# PF3D7_1340900 (Phosphate transporter) in Plasmodium falciparum

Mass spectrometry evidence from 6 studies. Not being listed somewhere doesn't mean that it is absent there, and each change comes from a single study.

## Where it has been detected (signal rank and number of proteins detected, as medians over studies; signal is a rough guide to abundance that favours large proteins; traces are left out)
• gametocytes [#350 of 4300 (1 study)]
• cultured cells (Plasmodium falciparum with Homo sapiens) [#720 of 2500 (1 study)]
• asexual blood stage (Plasmodium falciparum with Homo sapiens) [#1100 of 5900 (1 study)]
• cultured cells [#940 of 3800 (2 studies, 780 to 1100)]
• stage V gametocytes [#990 of 2300 (1 study)]

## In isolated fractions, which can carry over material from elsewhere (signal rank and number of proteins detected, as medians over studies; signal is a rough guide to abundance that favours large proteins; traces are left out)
• gametocytes, 25-35% sucrose fraction [#450 of 1600 (1 study)]